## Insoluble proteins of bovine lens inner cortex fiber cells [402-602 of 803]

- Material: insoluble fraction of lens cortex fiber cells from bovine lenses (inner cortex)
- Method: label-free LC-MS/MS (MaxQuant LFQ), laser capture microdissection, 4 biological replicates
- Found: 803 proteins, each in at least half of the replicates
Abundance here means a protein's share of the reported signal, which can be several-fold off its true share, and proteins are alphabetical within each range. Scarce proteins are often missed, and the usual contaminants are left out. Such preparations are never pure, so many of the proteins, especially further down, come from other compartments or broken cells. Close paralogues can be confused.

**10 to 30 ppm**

| gene name | name | known location |
| --- | --- | --- |
| ANK3 | Ankyrin 3 |  |
| ANXA5 | Annexin A5 |  |
| AP2A2 | AP-2 complex subunit alpha-2 | cell membrane and membrane |
| AP2B1 | AP-1 complex subunit beta-1 | cytoplasmic vesicle and clathrin-coated vesicle membrane |
| AP2S1 | AP-2 complex subunit sigma | cell membrane and membrane |
| ASL | Argininosuccinate lyase |  |
| ATOX1 | Copper transport protein ATOX1 |  |
| CALM | Calmodulin | cytoplasm and cytoskeleton |
| CAPZA2 | F-actin-capping protein subunit alpha-2 |  |
| CAPZB | F-actin-capping protein subunit beta | cytoplasm and cytoskeleton |
| CBR1 | Carbonyl reductase [NADPH] 1 | cytoplasm |
| CD47 | Leukocyte surface antigen CD47 | cell membrane |
| CD58 | CD58 molecule |  |
| CD9 | CD9 antigen | cell membrane and membrane |
| CHMP2A | Charged multivesicular body protein 2A |  |
| CHMP6 | Charged multivesicular body protein 6 |  |
| CKAP5 | Cytoskeleton associated protein 5 |  |
| CNTF | Ciliary neurotrophic factor |  |
| COPS4 | COP9 signalosome complex subunit 4 | cytoplasm and nucleus |
| CUL5 | Cullin 5 |  |
| DCTN5 | Dynactin subunit 5 |  |
| DDB1 | DNA damage-binding protein 1 | cytoplasm and nucleus |
| DDX3X | RNA helicase |  |
| DNM1L | Dynamin-1-like protein | cytoplasm and cytosol |
| DNPEP | Aspartyl aminopeptidase | cytoplasm |
| DST | Uncharacterized protein |  |
| EIF1 | Eukaryotic translation initiation factor 1 | cytoplasm |
| EIF2S2 | Eukaryotic translation initiation factor 2 subunit 2 | cytoplasm and cytosol |
| EIF3L | Eukaryotic translation initiation factor 3 subunit L | cytoplasm |
| EIF4G2 | Eukaryotic translation initiation factor 4 gamma 2 |  |
| EIF4H | Eukaryotic translation initiation factor 4H | cytoplasm and perinuclear region |
| EIF5A | Eukaryotic translation initiation factor 5A-1 | cytoplasm and nucleus |
| ETF1 | Eukaryotic peptide chain release factor subunit 1 | cytoplasm |
| FDPS | Farnesyl pyrophosphate synthase | cytoplasm |
| GALM | Galactose mutarotase | cytoplasm |
| GCLM | Glutamate--cysteine ligase regulatory subunit |  |
| GET3 | ATPase GET3 | cytoplasm and endoplasmic reticulum |
| GLO1 | Lactoylglutathione lyase |  |
| GMPR2 | GMP reductase 2 |  |
| GNL1 | G protein nucleolar 1 (putative) |  |
| GOT2 | Aspartate aminotransferase, mitochondrial | mitochondrion and cell membrane |
| GPRC5B | G protein-coupled receptor class C group 5 member B |  |
| HNRNPD | Heterogeneous nuclear ribonucleoprotein D |  |
| HSPH1 | Heat shock protein 105 kDa | cytoplasm |
| IMPA1 | Inositol monophosphatase 1 | cytoplasm |
| IPO7 | Importin 7 |  |
| KIF5B | Kinesin-like protein |  |
| LRRC20 | LRRC20 protein |  |
| NAP1L1 | Nucleosome assembly protein 1-like 1 | nucleus and melanosome |
| NDUFA4 | Cytochrome c oxidase subunit NDUFA4 | mitochondrion |
| NUTF2 | Nuclear transport factor 2 | cytoplasm and cytosol |
| NXN | Nucleoredoxin | cytoplasm and cytosol |
| OTUB1 | Ubiquitin thioesterase |  |
| PAFAH1B1 | Platelet-activating factor acetylhydrolase IB subunit beta | cytoplasm and cytoskeleton |
| PCBD1 | Pterin-4-alpha-carbinolamine dehydratase | cytoplasm and nucleus |
| PDCD5 | Programmed cell death protein 5 |  |
| PGLS | 6-phosphogluconolactonase | cytoplasm |
| PIAS4 | PIAS4 protein |  |
| PITPNA | Phosphatidylinositol transfer protein alpha isoform | cytoplasm and nucleus |
| PLA2G16 | LRAT domain-containing protein |  |
| PLEKHF1 | PLEKHF1 protein |  |
| PRDX5 | Peroxiredoxin-5, mitochondrial | mitochondrion and cytoplasm |
| PRKAR1A | cAMP-dependent protein kinase type I-alpha regulatory subunit | cell membrane |
| PRNP | Major prion protein | cell membrane and Golgi |
| PSMB6 | Proteasome subunit beta type-6 | cytoplasm and nucleus |
| PSMC3 | Proteasome 26S subunit, ATPase 3 |  |
| PSMD1 | 26S proteasome non-ATPase regulatory subunit 1 |  |
| PSMD11 | 26S proteasome non-ATPase regulatory subunit 11 | nucleus and cytoplasm |
| PSMD12 | 26S proteasome non-ATPase regulatory subunit 12 |  |
| PSMD6 | 26S proteasome non-ATPase regulatory subunit 6 |  |
| QDPR | Dihydropteridine reductase |  |
| RAB1B | Ras-related protein Rab-1B | cytoplasm and membrane |
| RAB21 | Ras-related protein Rab-21 | endoplasmic reticulum and Golgi |
| RAB35 | RAB35 protein |  |
| RABGGTA | Geranylgeranyl transferase type-2 subunit alpha |  |
| RAP1A/RAP1B | Ras-related protein Rap-1A | cell membrane and cytoplasm |
| RDH11 | Retinol dehydrogenase 11 |  |
| RPS18 | Small ribosomal subunit protein uS13 | cytoplasm |
| RPS3 | Small ribosomal subunit protein uS3 | cytoplasm and nucleus |
| RPS9 | Small ribosomal subunit protein uS4 | cytoplasm and nucleus |
| RSU1 | Ras suppressor protein 1 |  |
| RTCB | RNA-splicing ligase RtcB homolog | nucleus and cytoplasm |
| RUFY3 | RUN and FYVE domain containing 3 |  |
| S100A10 | Protein S100-A10 |  |
| SCFD1 | Sec1 family domain containing 1 |  |
| SH3GLB2 | Endophilin-B2 | cytoplasm |
| SLC3A2 | SLC3A2 protein |  |
| SMIM26 | Small integral membrane protein 26 |  |
| SNTB1 | Syntrophin beta 1 |  |
| SNX2 | Sorting nexin-2 | early endosome membrane and cell projection |
| TALDO1 | Transaldolase | cytoplasm |
| TUBB4A | Tubulin beta-4A chain | cytoplasm and cytoskeleton |
| TXN | Thioredoxin | nucleus and cytoplasm |
| UBE2K | Ubiquitin-conjugating enzyme E2 K | cytoplasm |
| VAT1L | Vesicle amine transport 1 like |  |
| VPS35 | Vacuolar protein sorting-associated protein 35 | cytoplasm and membrane |
| WBP2 | WW domain binding protein 2 |  |
| YWHAQ | 14-3-3 protein theta | cytoplasm |

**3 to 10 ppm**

| gene | name |
| --- | --- |
| A0A3Q1N173 | Uncharacterized protein |
| AASDHPPT | 4-phosphopantetheinyl transferase |
| ABCE1 | ABCE1 protein |
| ABCF1 | ATP binding cassette subfamily F member 1 |
| ACAT2 | Acetyl-CoA acetyltransferase 2 |
| ADPRHL1 | Inactive ADP-ribosyltransferase ARH2 |
| AKR7A2 | Aldo_ket_red domain-containing protein |
| ALDH3A2 | Aldehyde dehydrogenase 3 family member A2 |
| APRT | Adenine phosphoribosyltransferase |
| ARG1 | Arginase-1 |
| ARL8B | ADP-ribosylation factor-like protein 8B |
| ATP6V1B2 | V-type proton ATPase subunit B, brain isoform |
| ATP6V1D | V-type proton ATPase subunit D |
| BIRC7 | Baculoviral IAP repeat containing 7 |
| BROX | BRO1 domain- and CAAX motif-containing protein |
| CAPN2 | Calpain-2 catalytic subunit |
| CAPNS1 | Calpain small subunit 1 |
| CD151 | CD151 antigen |
| CENPV | CENP-V/GFA domain-containing protein |
| CHMP3 | Charged multivesicular body protein 3 |
| CHORDC1 | Cysteine and histidine-rich domain-containing protein 1 |
| CLASP2 | Cytoplasmic linker associated protein 2 |
| COX4I1 | Cytochrome c oxidase subunit 4 isoform 1, mitochondrial |
| COX6A1 | Cytochrome c oxidase subunit 6A1, mitochondrial |
| COX7A2 | Cytochrome c oxidase subunit 7A2, mitochondrial |
| CRBN | Protein cereblon |
| DCTN2 | Dynactin subunit 2 |
| DNAJA1 | DnaJ homolog subfamily A member 1 |
| DNAJB6 | DnaJ homolog subfamily B member 6 |
| DNAJC7 | DnaJ heat shock protein family (Hsp40) member C7 |
| EDF1 | Endothelial differentiation-related factor 1 |
| EIF3C | Eukaryotic translation initiation factor 3 subunit C |
| EIF4A3 | Eukaryotic initiation factor 4A-III |
| EIF4E | Eukaryotic translation initiation factor 4E |
| EPHA2 | Receptor protein-tyrosine kinase |
| FAH | Fumarylacetoacetase |
| FAHD1 | Oxaloacetate tautomerase FAHD1, mitochondrial |
| FARSA | Phenylalanine--tRNA ligase |
| FARSB | Phenylalanyl-tRNA synthetase beta subunit |
| FBXL8 | F-box/LRR-repeat protein 8 |
| FOCAD | Focadhesin |
| GFUS | GDP-4-keto-6-deoxy-D-mannose-3,5-epimerase-4-reductase |
| GMPPB | Mannose-1-phosphate guanylyltransferase catalytic subunit beta |
| GNAI3 | G protein subunit alpha i3 |
| GNG5 | Guanine nucleotide-binding protein G(I)/G(S)/G(O) subunit gamma-5 |
| GPS1 | G protein pathway suppressor 1 |
| GSTM3 | Glutathione S-transferase |
| HARS1 | Histidine--tRNA ligase, cytoplasmic |
| HDHD2 | Haloacid dehalogenase-like hydrolase domain-containing protein 2 |
| HERC4 | HECT and RLD domain containing E3 ubiquitin protein ligase 4 |
| JAM3 | Junctional adhesion molecule 3 |
| MAP1B | Microtubule associated protein 1B |
| MAT2B | Methionine adenosyltransferase 2 subunit beta |
| MDH1 | Malate dehydrogenase, cytoplasmic |
| MYO1C | Unconventional myosin-Ic |
| NAA15 | N-alpha-acetyltransferase 15, NatA auxiliary subunit |
| NACA | Nascent polypeptide-associated complex subunit alpha |
| NAXE | NAD(P)H-hydrate epimerase |
| NCKAP1 | NCK associated protein 1 |
| NDUFS7 | NADH dehydrogenase [ubiquinone] iron-sulfur protein 7, mitochondrial |
| NRAS | NRAS protein |
| OARD1 | ADP-ribose glycohydrolase OARD1 |
| OXSR1 | Non-specific serine/threonine protein kinase |
| PDAP1 | PDGFA associated protein 1 |
| PDLIM5 | PDZ and LIM domain 5 |
| PHB2 | Prohibitin-2 |
| PNP | Purine nucleoside phosphorylase |
| PPCS | Phosphopantothenoylcysteine synthetase |
| PREP | Prolyl endopeptidase |
| PSMC4 | 26S proteasome regulatory subunit 6B |
| PSMD13 | 26S proteasome non-ATPase regulatory subunit 13 |
| PSMD14 | 26S proteasome regulatory subunit RPN11 |
| PSMD7 | 26S proteasome non-ATPase regulatory subunit 7 |
| PYCR1/PYCR2 | Pyrroline-5-carboxylate reductase 1, mitochondrial |
| RAB11FIP1 | RAB11 family interacting protein 1 |
| RAB12 | RAB12 protein |
| RAB2B | RAB2B, member RAS oncogene family |
| RAB5C | Ras-related protein Rab-5C |
| RAB8A | Ras-related protein Rab-8A |
| RAB8B | Ras-related protein Rab-8B |
| RAP1GDS1 | Rap1 GTPase-GDP dissociation stimulator 1 |
| RCAN2 | Calcipressin-2 |
| RHOG | Ras homolog family member G |
| SAR1B | Small COPII coat GTPase SAR1B |
| SARS1 | Serine--tRNA ligase, cytoplasmic |
| SEPTIN7 | Septin-7 |
| SFI1 | SFI1 centrin binding protein |
| SIRT2 | Sirtuin 2 |
| SLC24A2 | Solute carrier family 24 member 2 |
| SLC25A11 | Mitochondrial 2-oxoglutarate/malate carrier protein |
| SNX5 | Sorting nexin-5 |
| STX2 | Syntaxin 2 |
| TAGLN2 | Transgelin-2 |
| TARS1 | Threonine--tRNA ligase 1, cytoplasmic |
| TGM2 | Protein-glutamine gamma-glutamyltransferase 2 |
| TOM1 | Target of myb1 membrane trafficking protein |
| TUBA4A | Tubulin alpha-4A chain |
| UBA6 | Ubiquitin like modifier activating enzyme 6 |
| UQCRQ | Cytochrome b-c1 complex subunit 8 |
| VPS25 | Vacuolar protein-sorting-associated protein 25 |
| WARS1 | Tryptophan--tRNA ligase, cytoplasmic |
| WNK2 | Non-specific serine/threonine protein kinase |
| XPO1 | Exportin 1 |